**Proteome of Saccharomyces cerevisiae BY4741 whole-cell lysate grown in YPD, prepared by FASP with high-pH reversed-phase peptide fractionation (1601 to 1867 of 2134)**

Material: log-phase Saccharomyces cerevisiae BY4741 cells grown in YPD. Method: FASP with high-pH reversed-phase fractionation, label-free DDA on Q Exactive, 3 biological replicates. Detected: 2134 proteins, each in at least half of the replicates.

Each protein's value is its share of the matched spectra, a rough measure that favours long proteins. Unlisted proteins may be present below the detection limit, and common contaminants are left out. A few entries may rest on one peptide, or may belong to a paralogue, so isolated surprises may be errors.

NOP8 (60S ribosome subunit biogenesis protein NOP8) [Q08287]: 44 ppm; MAK16 (Protein MAK16) [P10962]: 43 ppm; MIC27 (MICOS complex subunit MIC27) [P50945]: 43 ppm; TIM54 (Mitochondrial import inner membrane translocase subunit TIM54) [P47045]: 43 ppm; HAA1 (Transcriptional activator HAA1) [Q12753]: 43 ppm; YBR048W (RPS11B, Protein component of the small (40S) ribosomal subunit): 43 ppm; BNI4 (Protein BNI4) [P53858]: 42 ppm; PSR2 (Probable phosphatase PSR2) [Q07949]: 42 ppm.
ARL3 (ADP-ribosylation factor-like protein 3) [Q02804]: 42 ppm; SDH6 (Succinate dehydrogenase assembly factor 1, mitochondrial) [Q3E785]: 42 ppm; RPC34 (DNA-directed RNA polymerase III subunit RPC6) [P32910]: 42 ppm; APL5 (AP-3 complex subunit delta) [Q08951]: 42 ppm; CAF20 (Cap-associated protein CAF20) [P12962]: 42 ppm; BNA7 (Kynurenine formamidase) [Q04066]: 42 ppm; LAG2 (Cullin-associated NEDD8-dissociated protein 1 homolog) [Q92325]: 42 ppm; GPI16 (GPI transamidase component GPI16) [P38875]: 42 ppm.
FSH2 (Family of serine hydrolases 2) [Q05015]: 42 ppm; MHT1 (Homocysteine S-methyltransferase 1) [Q12525]: 42 ppm; PBY1 (Probable tubulin--tyrosine ligase PBY1) [P38254]: 42 ppm; MET14 (Adenylyl-sulfate kinase) [Q02196]: 42 ppm; PEX11 (Peroxisomal membrane protein PMP27) [Q12462]: 42 ppm; MRPL40 (Large ribosomal subunit protein uL24m) [P36534]: 42 ppm; ELP4 (Elongator complex protein 4) [Q02884]: 42 ppm; COQ11 (MIOREX complex component 2) [Q05892]: 42 ppm.
POP2 (Poly(A) ribonuclease POP2) [P39008]: 41 ppm; VAM7 (Vacuolar morphogenesis protein 7) [P32912]: 41 ppm; CAB4 (Phosphopantetheine adenylyltransferase) [P53332]: 41 ppm; ARG8 (Acetylornithine aminotransferase, mitochondrial) [P18544]: 41 ppm; CAF40 (Protein CAF40) [P53829]: 41 ppm; SPC2 (Signal peptidase complex subunit 2) [Q04969]: 41 ppm; OM14 (Mitochondrial outer membrane protein OM14) [P38325]: 41 ppm; PTC7 (Protein phosphatase 2C homolog 7, mitochondrial) [P38797]: 41 ppm.
SDS3 (Transcriptional regulatory protein SDS3) [P40505]: 41 ppm; AIM41 (Altered inheritance of mitochondria protein 41, mitochondrial) [Q12032]: 40 ppm; ATP12 (Protein ATP12, mitochondrial) [P22135]: 40 ppm; TIM8 (Mitochondrial import inner membrane translocase subunit TIM8) [P57744]: 40 ppm; PRM15 (Phosphoribomutase) [Q03262]: 40 ppm; MDE1 (Methylthioribulose-1-phosphate dehydratase) [P47095]: 40 ppm; ARC35 (Actin-related protein 2/3 complex subunit 2) [P53731]: 40 ppm; CDC36 (General negative regulator of transcription subunit 2) [P06100]: 40 ppm.
SRP102 (Signal recognition particle receptor subunit beta) [P36057]: 40 ppm; HAT2 (Histone acetyltransferase type B subunit 2) [P39984]: 40 ppm; IMG1 (Large ribosomal subunit protein bL19m) [P25626]: 40 ppm; ZTA1 (Probable quinone oxidoreductase) [P38230]: 40 ppm; GCD11 (Eukaryotic translation initiation factor 2 subunit gamma) [P32481]: 40 ppm; NBP2 (NAP1-binding protein 2) [Q12163]: 40 ppm; URA10 (Orotate phosphoribosyltransferase 2) [P30402]: 40 ppm; SEC1 (Protein transport protein SEC1) [P30619]: 40 ppm.
NPR1 (Nitrogen permease reactivator protein) [P22211]: 40 ppm; GAL83 (SNF1 protein kinase subunit beta-3) [Q04739]: 40 ppm; CDC9 (DNA ligase 1) [P04819]: 40 ppm; EFM4 (Protein-lysine N-methyltransferase EFM4) [P40516]: 40 ppm; TIM11 (ATP synthase subunit e, mitochondrial) [P81449]: 40 ppm; YPL067C (Uncharacterized protein YPL067C) [Q02754]: 40 ppm; TSR2 (Pre-rRNA-processing protein TSR2) [Q06672]: 40 ppm; RAI1 (Decapping nuclease RAI1) [P53063]: 40 ppm.
DIC1 (Mitochondrial dicarboxylate transporter) [Q06143]: 40 ppm; RSM28 (Small ribosomal subunit protein mS46) [Q03430]: 40 ppm; TAE1 (Alpha N-terminal protein methyltransferase 1) [P38340]: 40 ppm; TMN2 (Transmembrane 9 superfamily member 2) [Q04562]: 40 ppm; PRP19 (Pre-mRNA-processing factor 19) [P32523]: 40 ppm; MGR1 (Mitochondrial inner membrane i-AAA protease supercomplex subunit MGR1) [P25573]: 40 ppm; LOC1 (60S ribosomal subunit assembly/export protein LOC1) [P43586]: 40 ppm; MBR1 (Mitochondrial biogenesis regulation protein 1) [P23493]: 40 ppm.
BIG1 (Protein BIG1) [P38813]: 39 ppm; AST1 (Protein AST1) [P35183]: 39 ppm; UTP7 (U3 small nucleolar RNA-associated protein 7) [P40055]: 38 ppm; CNA1 (Serine/threonine-protein phosphatase 2B catalytic subunit A1) [P23287]: 38 ppm; HIF1 (HAT1-interacting factor 1) [Q12373]: 38 ppm; SDH5 (Succinate dehydrogenase assembly factor 2, mitochondrial) [Q08230]: 38 ppm; GPA1 (Guanine nucleotide-binding protein alpha-1 subunit) [P08539]: 38 ppm; YET3 (Endoplasmic reticulum transmembrane protein 3) [Q07451]: 38 ppm.
LSO2 (Protein LSO2) [Q3E772]: 38 ppm; YPR089W (Dilute domain-containing protein YPR089W) [O13585]: 38 ppm; MET7 (Folylpolyglutamate synthase) [Q08645]: 38 ppm; YNL015W (PBI2, Cytosolic inhibitor of vacuolar proteinase B (PRB1)): 38 ppm; AIM10 (Probable proline--tRNA ligase, mitochondrial) [P39965]: 38 ppm; AGE2 (ADP-ribosylation factor GTPase-activating protein effector protein 2) [P40529]: 38 ppm; SSU72 (RNA polymerase II subunit A C-terminal domain phosphatase SSU72) [P53538]: 38 ppm; LST8 (Target of rapamycin complex subunit LST8) [P41318]: 38 ppm.
SRB2 (Mediator of RNA polymerase II transcription subunit 20) [P34162]: 38 ppm; VPS25 (Vacuolar protein-sorting-associated protein 25) [P47142]: 38 ppm; ENT4 (Epsin-4) [Q07872]: 38 ppm; MED1 (Mediator of RNA polymerase II transcription subunit 1) [Q12321]: 38 ppm; POA1 (ADP-ribose 1''-phosphate phosphatase) [P38218]: 38 ppm; PUS4 (tRNA pseudouridine synthase 4) [P48567]: 38 ppm; OMS1 (Methyltransferase OMS1, mitochondrial) [Q06668]: 38 ppm; CYB2 (L-lactate dehydrogenase (cytochrome)) [P00175]: 38 ppm.
YJU2 (Splicing factor YJU2) [P28320]: 38 ppm; IKI1 (Elongator complex protein 5) [P38874]: 38 ppm; KCC4 (Probable serine/threonine-protein kinase KCC4) [P25389]: 38 ppm; SCW10 (Probable family 17 glucosidase SCW10) [Q04951]: 38 ppm; CHC1 (Clathrin heavy chain) [P22137]: 38 ppm; COQ1 (Hexaprenyl pyrophosphate synthase, mitochondrial) [P18900]: 37 ppm; MOB1 (DBF2 kinase activator protein MOB1) [P40484]: 37 ppm; EAP1 (Protein EAP1) [P36041]: 37 ppm.
LUC7 (Protein LUC7) [Q07508]: 37 ppm; CYM1 (Presequence protease, mitochondrial) [P32898]: 36 ppm; INA17 (Inner membrane assembly complex subunit 17) [Q02888]: 36 ppm; MSC3 (Meiotic sister-chromatid recombination protein 3) [Q05812]: 36 ppm; CDC37 (Hsp90 co-chaperone Cdc37) [P06101]: 36 ppm; SEC24 (Protein transport protein SEC24) [P40482]: 36 ppm; SET2 (Histone-lysine N-methyltransferase, H3 lysine-36 specific) [P46995]: 36 ppm; YHR127W (Uncharacterized protein YHR127W) [P38833]: 36 ppm.
AIM29 (Altered inheritance rate of mitochondria protein 29) [P36154]: 36 ppm; YOR283W (Broad-specificity phosphatase YOR283W) [Q12040]: 36 ppm; PIB2 (Glutamine sensor PIB2) [P53191]: 36 ppm; RCO1 (Transcriptional regulatory protein RCO1) [Q04779]: 36 ppm; PHO5 (Repressible acid phosphatase) [P00635]: 36 ppm; NOP53 (Ribosome biogenesis protein NOP53) [Q12080]: 36 ppm; SAM50 (Sorting assembly machinery 50 kDa subunit) [P53969]: 36 ppm; FMN1 (Riboflavin kinase) [Q03778]: 36 ppm.
STU2 (Protein STU2) [P46675]: 36 ppm; UTP15 (U3 small nucleolar RNA-associated protein 15) [Q04305]: 36 ppm; DCW1 (Mannan endo-1,6-alpha-mannosidase DCW1) [P36091]: 36 ppm; PRP43 (Pre-mRNA-splicing factor ATP-dependent RNA helicase PRP43) [P53131]: 36 ppm; BRE1 (E3 ubiquitin-protein ligase BRE1) [Q07457]: 36 ppm; UFD4 (Ubiquitin fusion degradation protein 4) [P33202]: 36 ppm; CDC55 (Protein phosphatase PP2A regulatory subunit B) [Q00362]: 36 ppm; YLH47 (LETM1 domain-containing protein YLH47, mitochondrial) [Q06493]: 36 ppm.
PGD1 (Mediator of RNA polymerase II transcription subunit 3) [P40356]: 36 ppm; PBP1 (PAB1-binding protein 1) [P53297]: 36 ppm; HFA1 (Acetyl-CoA carboxylase, mitochondrial) [P32874]: 36 ppm; TRM9 (tRNA (carboxymethyluridine(34)-5-O)-methyltransferase) [P49957]: 36 ppm; HHO1 (Histone H1) [P53551]: 36 ppm; YOR111W (dTTP/UTP pyrophosphatase) [Q99210]: 35 ppm; RPN12 (26S proteasome regulatory subunit RPN12) [P32496]: 34 ppm; SIL1 (Nucleotide exchange factor SIL1) [Q08199]: 34 ppm.
DSD1 (D-serine dehydratase) [P53095]: 34 ppm; RCL1 (rRNA processing protein RCL1) [Q08096]: 34 ppm; YAP1 (AP-1-like transcription factor YAP1) [P19880]: 34 ppm; MRP51 (Small ribosomal subunit protein bS1m) [Q02950]: 34 ppm; DPB4 (DNA polymerase epsilon subunit D) [Q04603]: 34 ppm; YCR016W (Uncharacterized protein YCR016W) [P25617]: 34 ppm; JIP5 (WD repeat-containing protein JIP5) [Q06214]: 34 ppm; RRP46 (Exosome complex component RRP46) [P53256]: 34 ppm.
YHR202W (Uncharacterized protein YHR202W) [P38887]: 34 ppm; ADD66 (Proteasome assembly chaperone 2) [P36040]: 34 ppm; TLG2 (t-SNARE affecting a late Golgi compartment protein 2) [Q08144]: 34 ppm; RSC4 (Chromatin structure-remodeling complex subunit RSC4) [Q02206]: 34 ppm; SIP5 (Protein SIP5) [P40210]: 34 ppm; YGR127W (Uncharacterized protein YGR127W) [P53275]: 34 ppm; RRD1 (Serine/threonine-protein phosphatase 2A activator 1) [P40454]: 34 ppm; IMP2' (Sugar utilization regulatory protein IMP2) [P32351]: 34 ppm.
DMA2 (E3 ubiquitin-protein ligase DMA2) [P53924]: 34 ppm; TAF3 (Transcription initiation factor TFIID subunit 3) [Q12297]: 34 ppm; RSC58 (Chromatin structure-remodeling complex protein RSC58) [Q07979]: 34 ppm; LIP1 (Ceramide synthase subunit LIP1) [Q03579]: 34 ppm; MSR1 (Arginine--tRNA ligase, mitochondrial) [P38714]: 34 ppm; EMP46 (Protein EMP46) [Q12396]: 34 ppm; VAC14 (Vacuole morphology and inheritance protein 14) [Q06708]: 34 ppm; ERJ5 (ER-localized J domain-containing protein 5) [P43613]: 34 ppm.
MTQ2 (eRF1 methyltransferase catalytic subunit MTQ2) [Q03920]: 34 ppm; NUS1 (Dehydrodolichyl diphosphate synthase complex subunit NUS1) [Q12063]: 34 ppm; HPM1 (Histidine protein methyltransferase 1) [P40481]: 34 ppm; YOR289W (Uncharacterized protein YOR289W) [Q12012]: 34 ppm; FMC1 (ATP synthase assembly factor FMC1, mitochondrial) [P40491]: 34 ppm; PCF11 (Protein PCF11) [P39081]: 34 ppm; YAP1801 (Clathrin coat assembly protein AP180A) [P38856]: 34 ppm; SCH9 (Serine/threonine-protein kinase SCH9) [P11792]: 34 ppm.
PRP31 (Pre-mRNA-processing factor 31) [P49704]: 34 ppm; ECM15 (UPF0045 protein ECM15) [P35195]: 33 ppm; CDD1 (Cytidine deaminase) [Q06549]: 33 ppm; SMY1 (Kinesin-related protein SMY1) [P32364]: 32 ppm; REX2 (Oligoribonuclease, mitochondrial) [P54964]: 32 ppm; RAD7 (DNA repair protein RAD7) [P06779]: 32 ppm; HTL1 (High temperature lethal protein 1) [Q9URQ5]: 32 ppm; UBC13 (Ubiquitin-conjugating enzyme E2 13) [P52490]: 32 ppm.
ABD1 (mRNA cap guanine-N(7) methyltransferase) [P32783]: 32 ppm; GCN5 (Histone acetyltransferase GCN5) [Q03330]: 32 ppm; SEY1 (Protein SEY1) [Q99287]: 32 ppm; FAA3 (Long-chain-fatty-acid--CoA ligase 3) [P39002]: 32 ppm; LEM3 (Phospholipid-transporting ATPase accessory subunit LEM3) [P42838]: 32 ppm; SPC25 (Kinetochore protein SPC25) [P40014]: 32 ppm; RRP42 (Exosome complex component RRP42) [Q12277]: 32 ppm; QCR6 (Cytochrome b-c1 complex subunit 6, mitochondrial) [P00127]: 32 ppm.
RPC31 (DNA-directed RNA polymerase III subunit RPC7) [P17890]: 32 ppm; BNA3 (Probable kynurenine--oxoglutarate transaminase BNA3) [P47039]: 32 ppm; KSP1 (Serine/threonine-protein kinase KSP1) [P38691]: 32 ppm; LAS17 (Proline-rich protein LAS17) [Q12446]: 32 ppm; DUO1 (DASH complex subunit DUO1) [P53168]: 32 ppm; YIL055C (Uncharacterized protein YIL055C) [P40523]: 32 ppm; TOM7 (Mitochondrial import receptor subunit TOM7) [P53507]: 32 ppm; RHO2 (GTP-binding protein RHO2) [P06781]: 32 ppm.
CNS1 (Hsp70/Hsp90 co-chaperone CNS1) [P33313]: 32 ppm; UTR2 (Congo red hypersensitive protein 2) [P32623]: 32 ppm; MRS1 (Mitochondrial RNA-splicing protein MRS1) [P07266]: 32 ppm; CLC1 (Clathrin light chain) [P17891]: 32 ppm; ALG13 (UDP-N-acetylglucosamine transferase subunit ALG13) [P53178]: 32 ppm; YBR085C-A (Uncharacterized protein YBR085C-A) [O43137]: 32 ppm; MRPS35 (Small ribosomal subunit protein mS45) [P53292]: 32 ppm; SRP21 (Signal recognition particle subunit SRP21) [P32342]: 32 ppm.
YCR043C (Uncharacterized protein YCR043C) [P25361]: 32 ppm; SUA5 (Threonylcarbamoyl-AMP synthase) [P32579]: 32 ppm; RFA3 (Replication factor A protein 3) [P26755]: 32 ppm; HRR25 (Casein kinase I homolog HRR25) [P29295]: 32 ppm; SNF5 (SWI/SNF chromatin-remodeling complex subunit SNF5) [P18480]: 32 ppm; DID4 (DOA4-independent degradation protein 4) [P36108]: 32 ppm; NAS2 (Probable 26S proteasome regulatory subunit p27) [P40555]: 31 ppm; PTC4 (Protein phosphatase 2C homolog 4) [P38089]: 31 ppm.
GID8 (GID complex subunit 8) [P40208]: 31 ppm; MSO1 (Protein MSO1) [P53604]: 31 ppm; SOH1 (Mediator of RNA polymerase II transcription subunit 31) [P38633]: 30 ppm; FAA4 (Long-chain-fatty-acid--CoA ligase 4) [P47912]: 30 ppm; UNG1 (Uracil-DNA glycosylase) [P12887]: 30 ppm; SOP4 (Protein SOP4) [P39543]: 30 ppm; PCC1 (EKC/KEOPS complex subunit PCC1) [Q3E833]: 30 ppm; CTR86 (Ataxin-10 homolog) [P25355]: 30 ppm.
YGL242C (Ankyrin repeat-containing protein YGL242C) [P53066]: 30 ppm; HAP2 (Transcriptional activator HAP2) [P06774]: 30 ppm; NHP6B (Non-histone chromosomal protein 6B) [P11633]: 30 ppm; RSC6 (Chromatin structure-remodeling complex protein RSC6) [P25632]: 30 ppm; RNA15 (mRNA 3'-end-processing protein RNA15) [P25299]: 30 ppm; NUP49 (Nucleoporin NUP49/NSP49) [Q02199]: 30 ppm; POL12 (DNA polymerase alpha subunit B) [P38121]: 30 ppm; ARP7 (Actin-related protein 7) [Q12406]: 30 ppm.
RRF1 (Ribosome-recycling factor, mitochondrial) [P38771]: 30 ppm; YPL108W (Uncharacterized protein YPL108W) [Q02872]: 30 ppm; YLR225C (Uncharacterized SVF1-like protein YLR225C) [Q05948]: 30 ppm; YPR010C-A (UPF0495 protein YPR010C-A) [A5Z2X5]: 30 ppm; RLP7 (Ribosome biogenesis protein RLP7) [P40693]: 30 ppm; MPE1 (Protein MPE1) [P35728]: 30 ppm; GSY1 (Glycogen [starch] synthase isoform 1) [P23337]: 30 ppm; YLF2 (Obg-like ATPase homolog) [P38746]: 30 ppm.
ADA2 (SAGA complex subunit ADA2) [Q02336]: 30 ppm; MOT3 (Transcriptional activator/repressor MOT3) [P54785]: 30 ppm; NMD3 (60S ribosomal export protein NMD3) [P38861]: 30 ppm; FBP26 (Fructose-2,6-bisphosphatase) [P32604]: 30 ppm; ERV2 (FAD-linked sulfhydryl oxidase ERV2) [Q12284]: 30 ppm; RPO41 (DNA-directed RNA polymerase, mitochondrial) [P13433]: 30 ppm; DFR1 (Dihydrofolate reductase) [P07807]: 30 ppm; ATH1 (Periplasmic acid trehalase ATH1) [P48016]: 30 ppm.
PRP18 (Pre-mRNA-splicing factor 18) [P33411]: 29 ppm; BRR2 (Pre-mRNA-splicing helicase BRR2) [P32639]: 29 ppm; PCL6 (PHO85 cyclin-6) [P40038]: 29 ppm; IWR1 (RNA polymerase II nuclear localization protein IWR1) [Q07532]: 29 ppm; VPS28 (Vacuolar protein sorting-associated protein 28) [Q02767]: 28 ppm; UTP30 (Ribosome biogenesis protein UTP30) [P36144]: 28 ppm; RRP43 (Exosome complex component RRP43) [P25359]: 28 ppm; VPS45 (Vacuolar protein sorting-associated protein 45) [P38932]: 28 ppm.
HSU1 (Homocysteine/cysteine synthase) [Q12198]: 28 ppm; ATP18 (ATP synthase subunit J, mitochondrial) [P81450]: 28 ppm; YFR018C (Uncharacterized protein YFR018C) [P43599]: 28 ppm; MRPL32 (Large ribosomal subunit protein bL32m) [P25348]: 28 ppm; APL1 (AP-2 complex subunit beta) [P27351]: 28 ppm; ELF1 (Transcription elongation factor 1) [P36053]: 28 ppm; ROY1 (Non-SCF-type F-box protein ROY1) [Q04847]: 28 ppm; STR2 (Cystathionine gamma-synthase) [P47164]: 28 ppm.
YDR415C (Probable aminopeptidase YDR415C) [Q04033]: 28 ppm; COX11 (Cytochrome c oxidase assembly protein COX11, mitochondrial) [P19516]: 28 ppm; MSF1 (Phenylalanine--tRNA ligase, mitochondrial) [P08425]: 28 ppm; YHR045W (Putative uncharacterized protein YHR045W) [P38775]: 28 ppm; SLU7 (Pre-mRNA-splicing factor SLU7) [Q02775]: 28 ppm; TMA17 (Translation machinery-associated protein 17) [Q12513]: 28 ppm; ISU1 (Iron sulfur cluster assembly protein 1, mitochondrial) [Q03020]: 28 ppm; SBH2 (Protein transport protein SBH2) [P52871]: 28 ppm.
DFG5 (Mannan endo-1,6-alpha-mannosidase DFG5) [Q05031]: 28 ppm; SMD3 (Small nuclear ribonucleoprotein Sm D3) [P43321]: 28 ppm; GPN2 (GPN-loop GTPase 2) [Q08726]: 28 ppm; MSD1 (Aspartate--tRNA ligase, mitochondrial) [P15179]: 28 ppm; FIP1 (Pre-mRNA polyadenylation factor FIP1) [P45976]: 28 ppm; SEC22 (Protein transport protein SEC22) [P22214]: 28 ppm; FAA2 (Long-chain-fatty-acid--CoA ligase 2) [P39518]: 28 ppm; TFC7 (Transcription factor tau 55 kDa subunit) [Q12415]: 28 ppm.
GIM3 (Prefoldin subunit 4) [P53900]: 28 ppm; ABZ2 (Aminodeoxychorismate lyase) [Q03266]: 28 ppm; RXT3 (Transcriptional regulatory protein RXT3) [Q07458]: 28 ppm.